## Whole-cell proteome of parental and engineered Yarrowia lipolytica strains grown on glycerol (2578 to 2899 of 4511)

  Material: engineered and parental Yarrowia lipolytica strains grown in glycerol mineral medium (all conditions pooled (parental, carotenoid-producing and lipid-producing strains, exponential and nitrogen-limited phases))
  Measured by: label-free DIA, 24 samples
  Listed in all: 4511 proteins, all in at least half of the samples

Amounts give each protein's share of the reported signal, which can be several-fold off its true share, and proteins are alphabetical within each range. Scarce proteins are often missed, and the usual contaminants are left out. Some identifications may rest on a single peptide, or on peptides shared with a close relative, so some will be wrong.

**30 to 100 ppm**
  ALG10
  ALK1
  ATG15
  B0I71DRAFT_104468 – P-loop containing nucleoside triphosphate hydrolase protein
  B0I71DRAFT_112662 – Uncharacterized protein
  B0I71DRAFT_114596 – Uncharacterized protein
  B0I71DRAFT_114645 – Phospholipid-transporting ATPase
  B0I71DRAFT_115945 – Protein-serine/threonine kinase
  B0I71DRAFT_116613 – Ammonium transporter
  B0I71DRAFT_119281 – Uncharacterized protein
  B0I71DRAFT_120202 – Uncharacterized protein
  B0I71DRAFT_121118 – Noranthrone monooxygenase
  B0I71DRAFT_126277 – Uncharacterized protein
  B0I71DRAFT_126331 – DNA damage-binding protein 1
  B0I71DRAFT_126344 – type I protein arginine methyltransferase
  B0I71DRAFT_126357 – Ribonuclease P 40kDa subunit-domain-containing protein
  B0I71DRAFT_126497 – GRASP55/65 PDZ-like domain-domain-containing protein
  B0I71DRAFT_126595 – Translation initiation factor IF-2, mitochondrial
  B0I71DRAFT_126681 – Adaptin N terminal region-domain-containing protein
  B0I71DRAFT_126721 – Ribosomal RNA-processing protein 42
  B0I71DRAFT_126817 – Class II aldolase/adducin N-terminal
  B0I71DRAFT_126919 – 2,4-dienoyl-CoA reductase [(3E)-enoyl-CoA-producing]
  B0I71DRAFT_126935 – SGF29 tudor-like domain-domain-containing protein
  B0I71DRAFT_126950 – Uncharacterized protein
  B0I71DRAFT_127130 – Histone deacetylation protein Rxt3-domain-containing protein
  B0I71DRAFT_127168 – Nucleotide-diphospho-sugar transferase
  B0I71DRAFT_127334 – Magnesium-dependent phosphatase-1
  B0I71DRAFT_127344 – Exosome complex component RRP45
  B0I71DRAFT_127370 – Prefoldin subunit 3
  B0I71DRAFT_127460 – Phospholipid scramblase
  B0I71DRAFT_127488 – DNA-directed RNA polymerase subunit beta
  B0I71DRAFT_127580 – Monothiol glutaredoxin-5, mitochondrial
  B0I71DRAFT_127684 – Integral membrane protein DUF92-domain-containing protein
  B0I71DRAFT_127751 – Casein kinase II subunit beta
  B0I71DRAFT_127758 – Casein kinase II subunit beta
  B0I71DRAFT_127800 – Pyridoxal phosphate-dependent transferase
  B0I71DRAFT_127802 – Uncharacterized protein
  B0I71DRAFT_127846 – MBOAT, membrane-bound O-acyltransferase family-domain-containing protein
  B0I71DRAFT_127848 – Uncharacterized protein
  B0I71DRAFT_127869 – PRKR-interacting protein 1
  B0I71DRAFT_127913 – Small EDRK-rich factor-like N-terminal domain-containing protein
  B0I71DRAFT_128060 – Exocyst complex component SEC5
  B0I71DRAFT_128195 – J domain-containing protein
  B0I71DRAFT_128283 – Apurinic-apyrimidinic endonuclease 1
  B0I71DRAFT_128357 – Yos1-like protein
  B0I71DRAFT_128416 – DHS-like NAD/FAD-binding domain-containing protein
  B0I71DRAFT_128669 – Exocyst complex component Sec8
  B0I71DRAFT_128682 – Secreted beta-glucosidase SUN41
  B0I71DRAFT_128738 – Eukaryotic cytochrome b561-domain-containing protein
  B0I71DRAFT_128802 – Transport protein Avl9-domain-containing protein
  B0I71DRAFT_128878 – FHA domain-containing protein
  B0I71DRAFT_128964 – Permease family-domain-containing protein
  B0I71DRAFT_128978 – Armadillo-type protein
  B0I71DRAFT_129002 – Aldehyde/histidinol dehydrogenase
  B0I71DRAFT_129004 – HIT-type domain-containing protein
  B0I71DRAFT_129240 – Kinase-like domain-containing protein
  B0I71DRAFT_129387 – Protein FAF1
  B0I71DRAFT_129392 – protein-histidine N-methyltransferase
  B0I71DRAFT_129393 – Conserved oligomeric Golgi complex subunit 5
  B0I71DRAFT_129658 – DUF1770-domain-containing protein
  B0I71DRAFT_129770 – Cullin
  B0I71DRAFT_129832 – Metallo-dependent phosphatase-like protein
  B0I71DRAFT_129893 – Protein YIF1
  B0I71DRAFT_129918 – Uncharacterized protein
  B0I71DRAFT_130085 – Tho complex subunit 7-domain-containing protein
  B0I71DRAFT_130107 – Ribonuclease III domain-containing protein
  B0I71DRAFT_130120 – Uncharacterized protein
  B0I71DRAFT_130161 – Trafficking protein particle complex subunit
  B0I71DRAFT_130250 – Beta-lactamase superfamily domain-domain-containing protein
  B0I71DRAFT_130252 – DNA polymerase delta, subunit 4
  B0I71DRAFT_130322 – Amino acid permease-domain-containing protein
  B0I71DRAFT_130337 – Queuine tRNA-ribosyltransferase catalytic subunit 1
  B0I71DRAFT_130374 – ATP synthase subunit C-domain-containing protein
  B0I71DRAFT_130404 – OPT oligopeptide transporter protein-domain-containing protein
  B0I71DRAFT_130470 – Flavin-containing amine oxidoreductase-domain containing protein
  B0I71DRAFT_130533 – DNA-directed RNA polymerase III subunit Rpc5
  B0I71DRAFT_130638 – proline--tRNA ligase
  B0I71DRAFT_130642 – Putative serine dehydratase domain-domain-containing protein
  B0I71DRAFT_130683 – Uncharacterized protein
  B0I71DRAFT_130702 – Major facilitator superfamily domain-containing protein
  B0I71DRAFT_130996 – WD40-repeat-containing domain protein
  B0I71DRAFT_131007 – Thioredoxin-like protein
  B0I71DRAFT_131037 – Putative gamma-glutamylcyclotransferase
  B0I71DRAFT_131485 – Sucraseferredoxin-like protein
  B0I71DRAFT_131550 – Glutathione S-transferase
  B0I71DRAFT_131823 – Uncharacterized protein
  B0I71DRAFT_131827 – MICOS complex subunit MIC19
  B0I71DRAFT_131901 – Fungal-specific transcription factor domain-domain-containing protein
  B0I71DRAFT_132002 – SPT2 chromatin protein-domain-containing protein
  B0I71DRAFT_132020 – Isoprenoid synthase domain-containing protein
  B0I71DRAFT_132094 – Peptide hydrolase
  B0I71DRAFT_132097 – Tyrosine--tRNA ligase
  B0I71DRAFT_132145 – Trafficking protein particle complex subunit BET3
  B0I71DRAFT_132305 – tRNA N(3)-methylcytidine methyltransferase
  B0I71DRAFT_132348 – Uncharacterized protein
  B0I71DRAFT_132371 – alcohol dehydrogenase
  B0I71DRAFT_132434 – Oxysterol-binding protein-domain-containing protein
  B0I71DRAFT_132458 – Acyl-CoA-binding protein
  B0I71DRAFT_132473 – Rho guanine nucleotide exchange factor scd1
  B0I71DRAFT_132513 – S-adenosyl-L-methionine-dependent methyltransferase
  B0I71DRAFT_132565 – Iron-sulfur clusters transporter ATM1, mitochondrial
  B0I71DRAFT_132583 – Cation efflux protein
  B0I71DRAFT_132623 – RRM domain-containing protein
  B0I71DRAFT_132728 – Protein arginine methyltransferase NDUFAF7
  B0I71DRAFT_132737 – DNA 5'-3' helicase
  B0I71DRAFT_132757 – DNA-binding protein REB1
  B0I71DRAFT_132984 – Tubulin gamma chain
  B0I71DRAFT_133055 – Uncharacterized protein
  B0I71DRAFT_133089 – FMN-dependent dehydrogenase
  B0I71DRAFT_133320 – Cyclin-dependent kinases regulatory subunit
  B0I71DRAFT_133441 – STAG domain-domain-containing protein
  B0I71DRAFT_133461 – Coupling of ubiquitin conjugation to ER degradation protein 1
  B0I71DRAFT_133462 – Histone deacetylase complex subunit SAP30 Sin3 binding domain-containing protein
  B0I71DRAFT_133493 – Peptidase M24, structural domain-containing protein
  B0I71DRAFT_133510 – CNH domain-domain-containing protein
  B0I71DRAFT_133677 – Uncharacterized protein
  B0I71DRAFT_133708 – Uncharacterized protein
  B0I71DRAFT_133749 – Cleavage and polyadenylation specificity factor subunit 2
  B0I71DRAFT_133764 – Fungal-specific transcription factor domain-domain-containing protein
  B0I71DRAFT_133805 – Cell wall protein
  B0I71DRAFT_133843 – C3H1-type domain-containing protein
  B0I71DRAFT_133862 – Uncharacterized protein
  B0I71DRAFT_134191 – S-adenosyl-L-methionine-dependent methyltransferase
  B0I71DRAFT_134378 – Alpha/Beta hydrolase protein
  B0I71DRAFT_134450 – Uncharacterized protein
  B0I71DRAFT_134472 – Transmembrane protein UsgS
  B0I71DRAFT_134539 – Uncharacterized protein
  B0I71DRAFT_134808 – Uncharacterized protein
  B0I71DRAFT_134901 – Putative methyltransferase-domain-containing protein
  B0I71DRAFT_135023 – TATA element modulatory factor 1 TATA binding-domain-containing protein
  B0I71DRAFT_135085 – WD40-repeat-containing domain protein
  B0I71DRAFT_135104 – RNA polymerase II-binding domain-domain-containing protein
  B0I71DRAFT_135245 – Uncharacterized protein
  B0I71DRAFT_135322 – R3H domain-containing protein
  B0I71DRAFT_135564 – C-22 sterol desaturase ERG5
  B0I71DRAFT_135681 – Ras-related protein RSR1
  B0I71DRAFT_135938 – Transcription factor tau subunit sfc4
  B0I71DRAFT_135976 – 2-dehydropantoate 2-reductase
  B0I71DRAFT_136092 – Serine incorporator/TMS membrane protein
  B0I71DRAFT_136161 – PSP proline-rich domain-containing protein
  B0I71DRAFT_136326 – Uncharacterized protein
  B0I71DRAFT_136381 – Protein FAM32A
  B0I71DRAFT_136433 – Sulfhydryl oxidase
  B0I71DRAFT_136473 – Uncharacterized protein
  B0I71DRAFT_136491 – Uncharacterized protein
  B0I71DRAFT_136616 – Uncharacterized protein
  B0I71DRAFT_136846 – Guanine nucleotide-exchange factor SEC12
  B0I71DRAFT_137017 – Cyclin-domain-containing protein
  B0I71DRAFT_137031 – Transcription initiation factor IIA large subunit
  B0I71DRAFT_137071 – Transcriptional regulator of RNA polII, SAGA, subunit-domain-containing protein
  B0I71DRAFT_137081 – Protein-serine/threonine kinase
  B0I71DRAFT_137359 – Protein YOP1
  B0I71DRAFT_137381 – Autophagy protein Apg6-domain-containing protein
  B0I71DRAFT_137382 – Genetic interactor of prohibitins 3, mitochondrial
  B0I71DRAFT_14216 – Permease
  B0I71DRAFT_155165 – Uncharacterized protein
  B0I71DRAFT_164169 – Alkaline-phosphatase-like protein
  B0I71DRAFT_164687 – Protein-tyrosine phosphatase-like protein
  B0I71DRAFT_17095 – Protein BNI4
  B0I71DRAFT_172856 – Armadillo-type protein
  B0I71DRAFT_173710 – NADH dehydrogenase [ubiquinone] 1 alpha subcomplex subunit 1
  B0I71DRAFT_174005 – 3-methyl-2-oxobutanoate hydroxymethyltransferase
  B0I71DRAFT_174410 – Uncharacterized protein
  B0I71DRAFT_174574 – chitinase
  B0I71DRAFT_22171 – Alkaline-phosphatase-like protein
  B0I71DRAFT_24469 – HD/PDEase domain-containing protein
  B0I71DRAFT_25557 – Thioesterase-like superfamily-domain-containing protein
  B0I71DRAFT_30002 – Uncharacterized protein
  B0I71DRAFT_33120 – Concanavalin A-like lectin/glucanase domain-containing protein
  B0I71DRAFT_34901 – Phosphatase 2C-like domain-containing protein
  B0I71DRAFT_35748 – Sds3-like protein
  B0I71DRAFT_3759 – ORMDL family-domain-containing protein
  B0I71DRAFT_42545 – Vesicle transport protein
  B0I71DRAFT_45930 – Mevalonate kinase
  B0I71DRAFT_47046 – Rab-GTPase-TBC domain-domain-containing protein
  B0I71DRAFT_47720 – Serine hydrolase FSH
  B0I71DRAFT_87533 – Mitochondrial carrier domain-containing protein
  B0I71DRAFT_88955 – Cupredoxin
  B0I71DRAFT_92834 – chitin synthase
  B0I71DRAFT_93613 – Rap-GAP domain-containing protein
  B0I71DRAFT_95961 – Phosphatidylinositol 3-kinase VPS34
  B0I71DRAFT_96690 – SMAD/FHA domain-containing protein
  BIG1
  BNA4
  BUR1
  BYE1
  CCR4
  CDC123
  DML1
  EXO70
  FEN1
  FYV10
  IML1
  IPI3
  IRS4
  KU80
  LIA1
  LIP3
  MAD1
  MDE1
  NBP35
  OLI1
  PAY32
  POA1
  PPN1
  RAT1
  RIM101
  RIM20
  SPC3
  SRB5
  STE20
  STU1
  TAH18
  TMA22
  TRP1
  YALI0A18139g – Uncharacterized protein YALI0A18139g
  YALI0_A08426g – DNA polymerase
  YALI0_B01562g – YALI0B01562p
  YALI0_B07535g – YALI0B07535p
  YALI0_B07898g – YALI0B07898p
  YALI0_B11088g – YALI0B11088p
  YALI0_B12122g – Topoisomerase I damage affected protein 2
  YALI0_B14839g – NADPH:adrenodoxin oxidoreductase, mitochondrial
  YALI0_C06193g – YALI0C06193p
  YALI0_C19129g – Structural maintenance of chromosomes protein 4
  YALI0_D07832g – YALI0D07832p
  YALI0_D11616g – YALI0D11616p
  YALI0_E05819g – YALI0E05819p
  YALI0_E06171g – YALI0E06171p
  YALI0_E16731g – YALI0E16731p
  YALI0_E26807g – YALI0E26807p
  YALI0_E28556g – YALI0E28556p
  YALI0_F02761g – YALI0F02761p
  YALI0_F03542g – non-specific serine/threonine protein kinase
  YALI0_F09141g – DNA repair protein REV1
  YALI0_F09493g – YALI0F09493p
  YALI0_F29227g – YALI0F29227p
  YALI1_A10798g – Uncharacterized protein
  YALI1_C16770g – Nuclear control of ATPase protein 2
  YALI1_D33428g – tRNA (uracil-O(2)-)-methyltransferase
  YALI1_E01163g – Uncharacterized protein
  YALI1_E03789g – histidine kinase
  YALI1_E22633g – Phospholipase D1
  YALI1_E25729g – UNC-45/Cro1/She4 central domain-containing protein
  YALI1_E39886g – PH-response regulator protein palI/RIM9
  YALI1_F01172g – Peroxin 26
  YALI1_F28146g – Peroxisomal ATPase PEX1
  YALI1_F39291g – SURF1-like protein
  YTH1

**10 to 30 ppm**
  ASF1
  ATG4
  B0I71DRAFT_101930 – E3 ubiquitin-protein ligase listerin
  B0I71DRAFT_102420 – Uncharacterized protein
  B0I71DRAFT_102877 – Ankyrin repeat protein nuc-2
  B0I71DRAFT_126131 – Uncharacterized protein
  B0I71DRAFT_126376 – Galactosyl transferase GMA12/MNN10 family-domain-containing protein
  B0I71DRAFT_126572 – Palmitoyl-protein thioesterase 1
  B0I71DRAFT_126720 – YMC020W-like alpha/beta hydrolase domain-containing protein
  B0I71DRAFT_126996 – Sec62/63 complex, subunit Sec66
  B0I71DRAFT_127056 – Trafficking protein particle complex subunit
  B0I71DRAFT_127109 – ATP-NAD kinase-like domain-containing protein
  B0I71DRAFT_127306 – General substrate transporter
  B0I71DRAFT_127357 – Ribosomal lysine N-methyltransferase 4
  B0I71DRAFT_127420 – Amino acid permease/ SLC12A domain-containing protein
  B0I71DRAFT_127485 – Uncharacterized protein
  B0I71DRAFT_127546 – HIT-like domain-containing protein
  B0I71DRAFT_127584 – WD40-repeat-containing domain protein
  B0I71DRAFT_127689 – tRNA (adenine(58)-N(1))-methyltransferase catalytic subunit TRM61
  B0I71DRAFT_127700 – adenosylmethionine decarboxylase
  B0I71DRAFT_127826 – Sec1-like protein
  B0I71DRAFT_127964 – MSP domain-containing protein
  B0I71DRAFT_128386 – WD40-repeat-containing domain protein
  B0I71DRAFT_128393 – Fatty acid hydroxylase domain-containing protein
  B0I71DRAFT_128866 – K Homology domain-containing protein
  B0I71DRAFT_129055 – Ribokinase-like protein
  B0I71DRAFT_129299 – Ubiquitin-like modifier HUB1
  B0I71DRAFT_129394 – Uncharacterized protein
  B0I71DRAFT_130272 – Exocyst complex component Sec10-like protein
  B0I71DRAFT_130336 – Dynamin-type G domain-containing protein
  B0I71DRAFT_130430 – mRNA stability protein
  B0I71DRAFT_130465 – COP9 signalosome complex subunit 6
  B0I71DRAFT_131078 – ZW10 C-terminal helical domain-containing protein
  B0I71DRAFT_131306 – alpha-1,2-Mannosidase
  B0I71DRAFT_131612 – Translation initiation factor eIF 4e-like domain-containing protein
  B0I71DRAFT_131707 – Ppx/GppA phosphatase family-domain-containing protein
  B0I71DRAFT_132304 – NAD(P)-binding protein
  B0I71DRAFT_132320 – C2H2-type domain-containing protein
  B0I71DRAFT_133035 – Golgi apparatus membrane protein TVP23
  B0I71DRAFT_133074 – R3H domain-containing protein
  B0I71DRAFT_133243 – Spermine/spermidine synthase-domain-containing protein
  B0I71DRAFT_133550 – U4/U6.U5 small nuclear ribonucleoprotein 27kDa protein domain-containing protein
  B0I71DRAFT_133740 – Spermatogenesis-associated protein 20-like TRX domain-containing protein
  B0I71DRAFT_134026 – Peptidyl-prolyl cis-trans isomerase
  B0I71DRAFT_135031 – DWNN domain-domain-containing protein
  B0I71DRAFT_135108 – RmlC-like cupin domain-containing protein
  B0I71DRAFT_135559 – Uncharacterized protein
  B0I71DRAFT_136266 – Uncharacterized protein
  B0I71DRAFT_136826 – Dihydrofolate reductase
  B0I71DRAFT_136914 – Uncharacterized protein
  B0I71DRAFT_163699 – Uncharacterized protein
  B0I71DRAFT_19744 – B box-type domain-containing protein
  B0I71DRAFT_33298 – tRNA-splicing endonuclease subunit sen54 N-term-domain-containing protein
  B0I71DRAFT_93067 – P-loop containing nucleoside triphosphate hydrolase protein
  CWC25
  FES1
  ISY1
  MRH4
  NOP14
  TIM21
  TVP18
  YALI0_A15081g – YALI0A15081p
  YALI0_B12408g – YALI0B12408p
  YALI0_D13486g – YALI0D13486p
  YALI0_D17996g – YALI0D17996p
  YALI0_D22440g – YALI0D22440p
  YALI0_D23881g – YALI0D23881p
  YALI0_F01034g – DNA ligase
  YALI0_F11781g – YALI0F11781p
  YALI0_F17204g – YALI0F17204p
  YALI1_C10497g – Armadillo-type protein
  YALI1_C19510g – tRNA (guanine(10)-N(2))-methyltransferase
  YALI1_E07506g – Phosphomevalonate kinase